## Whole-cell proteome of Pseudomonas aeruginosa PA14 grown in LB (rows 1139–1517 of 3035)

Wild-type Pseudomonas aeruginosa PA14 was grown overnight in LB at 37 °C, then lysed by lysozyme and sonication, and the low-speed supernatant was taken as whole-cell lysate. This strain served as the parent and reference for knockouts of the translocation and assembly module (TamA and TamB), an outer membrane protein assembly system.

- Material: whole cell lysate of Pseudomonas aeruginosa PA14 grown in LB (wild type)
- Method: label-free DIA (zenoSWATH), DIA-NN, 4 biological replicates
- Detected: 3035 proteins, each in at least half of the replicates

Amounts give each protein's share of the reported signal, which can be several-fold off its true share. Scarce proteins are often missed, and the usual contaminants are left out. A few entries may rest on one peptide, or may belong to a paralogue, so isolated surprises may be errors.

Signal recognition particle receptor FtsY (ftsY): 130 ppm; Aspartate aminotransferase family protein (N8E94_28895): 130 ppm; Lytic murein transglycosylase (N8E94_20180): 130 ppm; Threonine dehydratase (N8E94_21855): 130 ppm; Ribosomal RNA small subunit methyltransferase G (rsmG): 130 ppm; Nitric oxide reductase subunit NorC (norC): 130 ppm; Glutathione S-transferase (N8E94_11325): 130 ppm; DEAD/DEAH box helicase (N8E94_07760): 130 ppm; CoA pyrophosphatase (N8E94_06380): 130 ppm; Flavodoxin (N8E94_07925): 120 ppm; Two-component system response regulator CbrB (cbrB): 120 ppm; Class II glutamine amidotransferase (N8E94_19395): 120 ppm; MOSC domain-containing protein (N8E94_26640): 120 ppm; 8-oxo-dGTP diphosphatase (N8E94_23515): 120 ppm; DUF484 family protein (N8E94_28725): 120 ppm; Sulfate ABC transporter substrate-binding protein (N8E94_01510): 120 ppm; Proteolytic complex protein LbcA (lbcA): 120 ppm; Quinolinate synthase (nadA): 120 ppm; Outer membrane protein assembly factor BamD (bamD): 120 ppm; Cyclic-di-GMP receptor FimW (fimW): 120 ppm; Probable cytosol aminopeptidase (pepA): 120 ppm.
Aldehyde dehydrogenase family protein (N8E94_26760): 120 ppm; Lysine-specific pyridoxal 5'-phosphate-dependent carboxylase LdcA (ldcA): 120 ppm; Uncharacterized protein (N8E94_19035): 120 ppm; ATP-binding protein (N8E94_11820): 120 ppm; tRNA modification GTPase MnmE (mnmE): 120 ppm; Pirin family protein (N8E94_19940): 120 ppm; Ancillary SecYEG translocon subunit (N8E94_05960): 120 ppm; Aldo/keto reductase (N8E94_22130): 120 ppm; DNA-binding transcriptional regulator NtrC (ntrC): 120 ppm; Sulfate adenylyltransferase subunit 2 (cysD): 120 ppm; NUDIX hydrolase (N8E94_26845): 120 ppm; GTP cyclohydrolase-2 (ribA): 120 ppm; Deoxycytidine deaminase (N8E94_24810): 120 ppm; UDP-N-acetylmuramate--L-alanyl-gamma-D-glutamyl-meso-2,6-diaminoheptandioate ligase (mpl): 120 ppm; OsmC family protein (N8E94_03375): 120 ppm; LTA synthase family protein (N8E94_17435): 120 ppm; cAMP-activated global transcriptional regulator CRP (crp): 120 ppm; P1 family peptidase (N8E94_18515): 120 ppm; Iron-containing redox enzyme family protein (N8E94_21800): 120 ppm; Adenosylmethionine-8-amino-7-oxononanoate aminotransferase (bioA): 120 ppm; Adenosine 5'-phosphosulfate reductase (cysH): 120 ppm.
SMI1/KNR4 family protein (N8E94_29995): 120 ppm; D-alanyl-D-alanine carboxypeptidase/D-alanyl-D-alanine-endopeptidase (dacB): 120 ppm; VOC family protein (N8E94_11870): 120 ppm; Biotin-dependent carboxyltransferase family protein (N8E94_02595): 120 ppm; Hotdog fold thioesterase (N8E94_17830): 120 ppm; Elongation factor 4 (lepA): 120 ppm; Cytochrome P450 (N8E94_08470): 120 ppm; Dihydro-heme d1 dehydrogenase (nirN): 120 ppm; Type IV pilus ATPase PilU (pilU): 120 ppm; Glucose-6-phosphate 1-dehydrogenase (zwf): 120 ppm; Nucleotide-diphospho-sugar transferase (N8E94_02265): 120 ppm; Uroporphyrinogen-III C-methyltransferase (N8E94_28610): 120 ppm; 3-hydroxyacyl-CoA dehydrogenase (N8E94_28250): 120 ppm; Protease HtpX (htpX): 120 ppm; DUF6231 family protein (N8E94_20855): 120 ppm; Tryptophan synthase alpha chain (trpA): 120 ppm; ABC transporter substrate-binding protein (N8E94_27800): 120 ppm; GntR family transcriptional regulator MpaR (mapR): 120 ppm; Xanthine dehydrogenase family protein molybdopterin-binding subunit (N8E94_16435): 120 ppm; HutD family protein (N8E94_27805): 120 ppm; Quaternary amine transport ATP-binding protein (N8E94_27755): 120 ppm.
HopJ type III effector protein (N8E94_07895): 120 ppm; Chromosomal replication initiator protein DnaA (dnaA): 120 ppm; Low-specificity L-threonine aldolase (ltaE): 120 ppm; NAD(P)-dependent oxidoreductase (N8E94_18045): 110 ppm; Proteolytic complex protein CptA (cptA): 110 ppm; Lipoyl synthase (lipA): 110 ppm; CoA transferase (N8E94_20095): 110 ppm; FecR domain-containing protein (N8E94_04720): 110 ppm; M14 family metallopeptidase (N8E94_21650): 110 ppm; Na(+)-translocating NADH-quinone reductase subunit F (nqrF): 110 ppm; diguanylate cyclase (wspR): 110 ppm; DNA mismatch repair protein MutL (mutL): 110 ppm; Nicotinamide-nucleotide amidohydrolase PncC (N8E94_07065): 110 ppm; Transcriptional regulator Dnr (dnr): 110 ppm; OsmC family protein (N8E94_19950): 110 ppm; PilZ domain-containing protein (N8E94_00060): 110 ppm, seen in 3 of 4; AAA family ATPase (N8E94_27465): 110 ppm; Alpha/beta hydrolase (N8E94_06680): 110 ppm; Ribonuclease 3 (rnc): 110 ppm; NADH-quinone oxidoreductase subunit L (nuoL): 110 ppm; BolA family transcriptional regulator (N8E94_23775): 110 ppm.
GNAT family N-acetyltransferase (N8E94_12345): 110 ppm; Mks condensin complex protein MksF (mksF): 110 ppm; Protein-export membrane protein SecG (secG): 110 ppm; GNAT family N-acetyltransferase (N8E94_08800): 110 ppm; PhoH-like protein (N8E94_04985): 110 ppm; Lytic murein transglycosylase B (mltB): 110 ppm; TIM barrel protein (N8E94_14500): 110 ppm; M14-type cytosolic carboxypeptidase (N8E94_11180): 110 ppm; 1-deoxy-D-xylulose 5-phosphate reductoisomerase (ispC): 110 ppm; Probable Fe(2+)-trafficking protein (N8E94_28035): 110 ppm; MBL fold metallo-hydrolase (N8E94_03900): 110 ppm; Uncharacterized protein (N8E94_10100): 110 ppm; Ribosome maturation factor RimP (rimP): 110 ppm; Methylthioribulose-1-phosphate dehydratase (mtnB): 110 ppm; Urease subunit alpha (ureC): 110 ppm; 2-hydroxyacid dehydrogenase (N8E94_25285): 110 ppm; Glutamine synthetase family protein (N8E94_29900): 110 ppm; Allantoinase PuuE (puuE): 110 ppm; phosphoserine phosphatase (thrH): 110 ppm; PhoH family protein (N8E94_05300): 110 ppm; Ribosomal silencing factor RsfS (rsfS): 110 ppm.
3-dehydroquinate dehydratase (aroQ): 110 ppm; Holliday junction branch migration complex subunit RuvA (ruvA): 110 ppm; Nitric-oxide reductase subunit NorB (norB): 110 ppm; Queuine tRNA-ribosyltransferase (tgt): 110 ppm; histidine kinase (bphP): 110 ppm; Alpha/beta hydrolase family protein (N8E94_03125): 110 ppm; tRNA/tmRNA (uracil-C(5))-methyltransferase (trmA): 110 ppm; N-acetylmuramate/N-acetylglucosamine kinase (amgK): 110 ppm; Stress response kinase A (srkA): 110 ppm; YjfI family protein (N8E94_06495): 110 ppm; tRNA (guanine-N(1)-)-methyltransferase (trmD): 110 ppm; COG3650 family protein (N8E94_20730): 110 ppm; SMP-30/gluconolactonase/LRE family protein (N8E94_19465): 110 ppm; ABC transporter ATP-binding protein (N8E94_24050): 110 ppm; Flagellar hook-associated protein FlgL (flgL): 110 ppm; Glycolipid-binding domain-containing protein (N8E94_15860): 110 ppm; Apea-like HEPN domain-containing protein (N8E94_24375): 110 ppm; TRZ/ATZ family hydrolase (N8E94_09465): 110 ppm; 5'-nucleotidase SurE (surE): 110 ppm; Secondary thiamine-phosphate synthase enzyme YjbQ (N8E94_28760): 110 ppm; Outer membrane protein assembly factor BamE (N8E94_27825): 100 ppm.
Sulfurtransferase (rhdA): 100 ppm; Acyl-CoA thioesterase (N8E94_11385): 100 ppm; Cold-shock protein (N8E94_21270): 100 ppm; Ribonuclease T (rnt): 100 ppm; VWA domain-containing protein (N8E94_11960): 100 ppm; Cyanide-insensitive cytochrome bd quinol oxidase subunit I (cioA): 100 ppm; Flagellar motor protein (N8E94_18645): 100 ppm, seen in 3 of 4; Thiol:disulfide interchange protein (dsbC): 100 ppm; Tryptophan 2,3-dioxygenase (kynA): 100 ppm; Glycerophosphodiester phosphodiesterase (N8E94_10365): 100 ppm; Glycosyltransferase family 4 protein (N8E94_09560): 100 ppm; TIGR04282 family arsenosugar biosynthesis glycosyltransferase (N8E94_08355): 100 ppm; Periplasmic chaperone PpiD (N8E94_16825): 100 ppm; Methionine synthase (metH): 100 ppm; Phosphotransferase family protein (N8E94_16705): 100 ppm; Glutathione binding-like protein (N8E94_09180): 100 ppm; Ribosome assembly RNA-binding protein YhbY (yhbY): 100 ppm; Carboxymuconolactone decarboxylase family protein (N8E94_02935): 100 ppm; Two-component system response regulator DctD (dctD): 100 ppm; Esterase TesA (tesA): 100 ppm; Aminotransferase (N8E94_25830): 100 ppm.
Type VI secretion system contractile sheath small subunit (tssB): 100 ppm; Type II toxin-antitoxin system RatA family toxin (N8E94_26070): 100 ppm; Phosphonoacetaldehyde hydrolase (phnX): 100 ppm; Atu genes transcriptional repressor AtuR (atuR): 100 ppm; Ubiquinone biosynthesis accessory factor UbiJ (ubiJ): 100 ppm; DctP family TRAP transporter solute-binding subunit (N8E94_25230): 100 ppm; ATP-binding protein (N8E94_11220): 100 ppm; 3-hydroxyacyl-[acyl-carrier-protein] dehydratase FabZ (fabZ): 99 ppm; Helix-turn-helix domain-containing protein (N8E94_05945): 99 ppm; General stress protein (N8E94_15110): 99 ppm; Carbon-nitrogen hydrolase family protein (N8E94_23895): 99 ppm; Flagellar motor switch protein FliN (fliN): 99 ppm; 4-hydroxybenzoate 3-monooxygenase (pobA): 99 ppm; era: 98 ppm; Inactive transglutaminase family protein (N8E94_17045): 98 ppm; 33 kDa chaperonin (hslO): 98 ppm; Nucleoside triphosphate pyrophosphohydrolase (mazG): 98 ppm; Phthiocerol/phthiodiolone dimycocerosyl transferase (N8E94_08480): 98 ppm; M14 family metallopeptidase (N8E94_10040): 97 ppm; Cell shape-determining protein MreC (mreC): 97 ppm; ABC transporter substrate-binding protein (N8E94_05605): 97 ppm.
SDR family oxidoreductase (N8E94_14955): 97 ppm; NADH-quinone oxidoreductase subunit H (nuoH): 97 ppm; yjiA: 96 ppm; Type 4a pilus biogenesis lipoprotein PilP (pilP): 96 ppm; Type VI secretion system baseplate subunit TssK (tssK): 96 ppm; Dual-specificity RNA pseudouridine synthase RluA (N8E94_08940): 96 ppm; Pyridoxal phosphate-dependent aminotransferase (N8E94_05975): 96 ppm; Rhodanese-like domain-containing protein (N8E94_12490): 96 ppm; 3'(2'),5'-bisphosphate nucleotidase CysQ (cysQ): 96 ppm; Glutamate dehydrogenase (gdhA): 96 ppm; 23S rRNA (guanosine-2'-O-)-methyltransferase RlmB (rlmB): 96 ppm; Zinc-ribbon domain-containing protein (N8E94_01390): 96 ppm; Peroxiredoxin (N8E94_07845): 95 ppm; Protease inhibitor I42 family protein (N8E94_22270): 95 ppm; L-methionine sulfoximine N-acetyltransferase (N8E94_26585): 95 ppm; GntR family transcriptional regulator (N8E94_19585): 95 ppm; YceI family protein (N8E94_23205): 95 ppm; Outer membrane protein assembly factor BamE (bamE): 94 ppm; Recombinase family protein (N8E94_09070): 94 ppm; ABC transporter ATP-binding protein/permease (N8E94_09135): 94 ppm, seen in 3 of 4; Pyridoxal kinase PdxY (pdxY): 94 ppm.
Agmatinase (speB): 94 ppm; Multidrug efflux RND transporter inhibitory subunit MexG (mexG): 94 ppm; Di-heme-cytochrome C peroxidase (N8E94_00035): 94 ppm; Xanthine dehydrogenase family protein molybdopterin-binding subunit (N8E94_13935): 94 ppm; Ribosomal RNA small subunit methyltransferase I (rsmI): 93 ppm; Uncharacterized protein (N8E94_20875): 93 ppm; DNA polymerase III subunit gamma/tau (dnaX): 93 ppm; Polysaccharide biosynthesis protein (N8E94_09575): 93 ppm; SgcJ/EcaC family oxidoreductase (N8E94_02895): 93 ppm; Alpha/beta hydrolase (N8E94_10045): 93 ppm; Glutathione S-transferase family protein (N8E94_05670): 92 ppm; LON peptidase substrate-binding domain-containing protein (N8E94_04835): 92 ppm; Molybdate ABC transporter substrate-binding protein (modA): 92 ppm; Signal recognition particle protein (ffh): 92 ppm; tRNA 5-hydroxyuridine modification protein YegQ (yegQ): 92 ppm; Alpha-ketoacid dehydrogenase subunit beta (N8E94_08015): 92 ppm; Flavodoxin/ferredoxin--NADP reductase (N8E94_25225): 92 ppm; Pirin family protein (N8E94_19915): 92 ppm; Nuclear transport factor 2 family protein (N8E94_05650): 92 ppm; Zinc-binding alcohol dehydrogenase family protein (N8E94_21795): 92 ppm; Coenzyme A biosynthesis bifunctional protein CoaBC (coaBC): 91 ppm.
NADPH-dependent 7-cyano-7-deazaguanine reductase (queF): 91 ppm; Two-component system response regulator NarL (narL): 91 ppm; DUF934 domain-containing protein (N8E94_04260): 91 ppm; Pilin assembly protein (N8E94_06715): 91 ppm; Outer membrane lipid asymmetry maintenance protein MlaD (mlaD): 91 ppm; tRNA-2-methylthio-N(6)-dimethylallyladenosine synthase (miaB): 91 ppm; Geranyl-CoA carboxylase subunit apha (atuF): 90 ppm; Glycogen debranching protein GlgX (glgX): 90 ppm; Uncharacterized protein (N8E94_17635): 90 ppm; Lipopolysaccharide export system ATP-binding protein LptB (lptB): 90 ppm; LLM class flavin-dependent oxidoreductase (N8E94_13350): 90 ppm; tRNA 2-selenouridine synthase (mnmH): 90 ppm; YaeQ family protein (N8E94_06525): 90 ppm; ATP-binding protein (N8E94_20710): 90 ppm; Transcription-repair-coupling factor (mfd): 90 ppm; Dihydrolipoamide acetyltransferase component of pyruvate dehydrogenase complex (N8E94_08020): 89 ppm; Lipoprotein (N8E94_06665): 89 ppm; Phosphonate ABC transporter substrate-binding protein (phnD): 89 ppm; 2-methylaconitate cis-trans isomerase PrpF (prpF): 89 ppm; STAS domain-containing protein (N8E94_11405): 89 ppm; 2-dehydropantoate 2-reductase (N8E94_17120): 89 ppm.
Glutaredoxin (grxD): 89 ppm; DUF2334 domain-containing protein (N8E94_23060): 89 ppm; Bifunctional cobalt-precorrin-7 (C(5))-methyltransferase/cobalt-precorrin-6B (C(15))-methyltransferase (N8E94_10795): 89 ppm; RNA polymerase sigma factor RpoS (rpoS): 89 ppm; Peptidase (N8E94_17215): 89 ppm; DUF2218 domain-containing protein (N8E94_04445): 88 ppm; Lipid A hydroxylase LpxO2 (lpxO2): 88 ppm; Bi-domain-containing oxidoreductase (N8E94_09550): 88 ppm; DNA translocase FtsK (ftsK): 88 ppm; Membrane protein insertase YidC (yidC): 88 ppm; Lytic murein transglycosylase (N8E94_04930): 87 ppm; asparagine synthase (glutamine-hydrolyzing) (asnB): 87 ppm; High-affinity zinc uptake system protein ZnuA (N8E94_29850): 87 ppm; Imelysin (N8E94_23370): 87 ppm; GIY-YIG nuclease family protein (N8E94_06265): 87 ppm; Arginine/ornithine transport ATP-binding protein AotP (aotP): 87 ppm; DUF1302 domain-containing protein (N8E94_09910): 86 ppm; DUF2066 domain-containing protein (N8E94_21350): 86 ppm; Flagellar synthesis regulator FleN (fleN): 86 ppm; Esterase-like activity of phytase family protein (N8E94_27105): 86 ppm; YgdI/YgdR family lipoprotein (N8E94_13535): 86 ppm.
NADH-quinone oxidoreductase subunit M (nuoM): 86 ppm; Uncharacterized protein (N8E94_12155): 86 ppm; Cytosine deaminase (N8E94_02305): 85 ppm; Ferredoxin (N8E94_07050): 85 ppm; DNA mismatch repair protein MutS (mutS): 85 ppm; Cupin domain-containing protein (N8E94_12350): 85 ppm; Class I SAM-dependent methyltransferase (N8E94_13530): 85 ppm; Uncharacterized protein (N8E94_05600): 85 ppm; Corrinoid adenosyltransferase (N8E94_23510): 85 ppm; S-adenosylmethionine:tRNA ribosyltransferase-isomerase (queA): 85 ppm; Succinyldiaminopimelate transaminase (dapC): 85 ppm; Acyl-CoA synthetase (N8E94_12985): 85 ppm; Ribose 1,5-bisphosphate phosphokinase PhnN (phnN): 84 ppm; Peptidyl-tRNA hydrolase (pth): 84 ppm; Dephospho-CoA kinase (coaE): 84 ppm; UvrABC system protein A (uvrA): 84 ppm; Z-ring associated protein G (N8E94_23725): 84 ppm; TIGR01459 family HAD-type hydrolase (N8E94_05490): 84 ppm; Asparaginase (N8E94_14535): 84 ppm; Rhodanese-like domain-containing protein (N8E94_27935): 84 ppm; Alanine transaminase (alaC): 84 ppm.
Type IV pilus assembly protein PilM (pilM): 84 ppm; diguanylate cyclase (dgcP): 84 ppm; Methyl-accepting chemotaxis protein PctB (pctB): 83 ppm; ATP-dependent zinc protease (N8E94_17040): 83 ppm; NAD(P)H-dependent anabolic L-arginine dehydrogenase DauB (dauB): 83 ppm; Universal stress protein (N8E94_27415): 83 ppm; DNA topoisomerase 4 subunit A (parC): 83 ppm; DNA 3'-5' helicase (uvrD): 83 ppm; Glycine oxidase ThiO (thiO): 83 ppm; GAF domain-containing protein (N8E94_11225): 83 ppm; Glycosyltransferase (N8E94_27300): 83 ppm; PQQ-dependent sugar dehydrogenase (N8E94_20490): 82 ppm; PTS IIA-like nitrogen regulatory protein PtsN (ptsN): 82 ppm; Trans-aconitate 2-methyltransferase (tam): 82 ppm; Thioredoxin family protein (N8E94_19180): 82 ppm; CDP-glycerol glycerophosphotransferase family protein (N8E94_20595): 82 ppm; Aminoglycoside phosphotransferase family protein (N8E94_16550): 82 ppm; Glucans biosynthesis glucosyltransferase H (mdoH): 82 ppm; Flagellar motor switch protein FliM (fliM): 82 ppm; AAA family ATPase (N8E94_06275): 82 ppm; Wzz/FepE/Etk N-terminal domain-containing protein (N8E94_21395): 81 ppm.
Molybdopterin molybdenumtransferase (N8E94_10175): 81 ppm; NAD(P)/FAD-dependent oxidoreductase (N8E94_19085): 81 ppm; Tol-Pal system protein TolR (tolR): 81 ppm; Leucyl-tRNA synthetase (N8E94_07600): 81 ppm; YceI family protein (N8E94_23230): 81 ppm; Uncharacterized protein (N8E94_21170): 81 ppm; Methyl-accepting chemotaxis protein (N8E94_10995): 81 ppm; DUF4124 domain-containing protein (N8E94_28975): 81 ppm; Probable D-serine dehydratase (dsdA): 81 ppm; Signal peptidase I (lepB): 80 ppm; Transcriptional regulator LasR (lasR): 80 ppm; FAD-binding oxidoreductase (N8E94_10185): 80 ppm; Alpha-2-macroglobulin MagD (magD): 80 ppm; GspE/PulE family protein (N8E94_28360): 80 ppm; Bis(5'-nucleosyl)-tetraphosphatase, symmetrical (apaH): 80 ppm; Amino acid adenylation domain-containing protein (N8E94_14285): 79 ppm; Molecular chaperone (N8E94_25420): 79 ppm, seen in 3 of 4; TldD/PmbA family protein (N8E94_13115): 79 ppm; Putative hydro-lyase N8E94_15280 (N8E94_15280): 79 ppm; Undecaprenyl-phosphate 4-deoxy-4-formamido-L-arabinose transferase (arnC): 79 ppm, seen in 3 of 4; Glycerophosphodiester phosphodiesterase (N8E94_14070): 79 ppm.
Zn-dependent hydrolase (N8E94_02335): 79 ppm; C-type cytochrome (N8E94_24990): 79 ppm; L-lactate dehydrogenase (lldD): 79 ppm; DUF934 domain-containing protein (N8E94_16665): 79 ppm; Sigma D regulator (rsd): 78 ppm; Deoxyguanosinetriphosphate triphosphohydrolase-like protein (N8E94_10095): 78 ppm; Beta-alanine degradation protein BauB (bauB): 78 ppm; Zinc transporter ZntB (N8E94_17015): 78 ppm; Type IV-A pilus assembly ATPase PilB (pilB): 78 ppm; Spermidine/putrescine ABC transporter substrate-binding protein (N8E94_07105): 78 ppm; Methyl-accepting chemotaxis protein (N8E94_12240): 78 ppm; Chemotaxis protein CheA (N8E94_00920): 78 ppm; Sel1 repeat family protein (N8E94_27725): 78 ppm, seen in 3 of 4; Deoxyuridine 5'-triphosphate nucleotidohydrolase (dut): 78 ppm; Glutathione S-transferase family protein (N8E94_11230): 78 ppm; OmpA family protein (N8E94_10830): 78 ppm; Two-component system response regulator PilR (pilR): 77 ppm; Lipopolysaccharide export system permease protein LptF (lptF): 77 ppm; Heavy metal response regulator transcription factor (N8E94_11345): 77 ppm; N-carbamoylputrescine amidase (aguB): 77 ppm; Molybdopterin-synthase adenylyltransferase MoeB (N8E94_25480): 77 ppm.
SRPBCC family protein (N8E94_22110): 77 ppm; Multidrug efflux RND transporter periplasmic adaptor MexH (mexH): 77 ppm; Ferrochelatase (hemH): 77 ppm; Glutamyl-Q tRNA(Asp) synthetase (gluQRS): 77 ppm; Aspartate-semialdehyde dehydrogenase (N8E94_09725): 77 ppm; Ribonuclease G (rng): 76 ppm; VacJ family lipoprotein (N8E94_11390): 76 ppm; AMP nucleosidase (ppnN): 76 ppm; Response regulator transcription factor (N8E94_23415): 76 ppm; Class I SAM-dependent methyltransferase (N8E94_12100): 76 ppm; Phage tail sheath family protein (N8E94_03240): 76 ppm; Tripartite tricarboxylate transporter substrate binding protein (N8E94_22395): 76 ppm; Transcriptional regulator ArgR (argR): 76 ppm; Globin (N8E94_05060): 76 ppm; Heme biosynthesis protein HemY (N8E94_28605): 76 ppm; ATP-dependent RNA helicase DeaD (deaD): 76 ppm; Sorbosone dehydrogenase family protein (N8E94_13760): 75 ppm; TauD/TfdA family dioxygenase (N8E94_14295): 75 ppm; C17 cyclopropane fatty acid synthase CfaB (cfaB): 75 ppm; FAD-dependent oxidoreductase (N8E94_06590): 75 ppm; GspD family T2SS secretin variant XcpQ (xcpQ): 75 ppm.
DUF3892 domain-containing protein (N8E94_21990): 75 ppm; histidine kinase (N8E94_12665): 75 ppm; Isocitrate dehydrogenase kinase/phosphatase (aceK): 75 ppm; MaoC/PaaZ C-terminal domain-containing protein (N8E94_26180): 75 ppm; Response regulator transcription factor (N8E94_04735): 75 ppm; Chromosome partition protein Smc (smc): 74 ppm; ABC transporter substrate-binding protein (N8E94_01105): 74 ppm; Riboflavin synthase (N8E94_04620): 74 ppm; 3-oxoacyl-ACP reductase (N8E94_26170): 74 ppm; 3',5'-cyclic-AMP phosphodiesterase (cpdA): 74 ppm; UDP-N-acetylenolpyruvoylglucosamine reductase (murB): 74 ppm; cAMP-binding protein CbpA (cbpA): 74 ppm; Class I SAM-dependent methyltransferase (N8E94_16540): 73 ppm; Class I SAM-dependent methyltransferase (N8E94_16780): 73 ppm; Ig-like domain-containing protein (N8E94_16465): 73 ppm, seen in 3 of 4; Cytochrome c (N8E94_25250): 73 ppm; 3-hydroxyacyl-CoA dehydrogenase NAD-binding domain-containing protein (N8E94_17195): 73 ppm; 2Fe-2S ferredoxin (fdx): 73 ppm; Heme d1 biosynthesis protein NirF (nirF): 73 ppm; Ribosomal RNA large subunit methyltransferase J (rlmJ): 73 ppm; SDR family oxidoreductase (N8E94_07960): 73 ppm.
Uncharacterized protein (N8E94_08285): 73 ppm.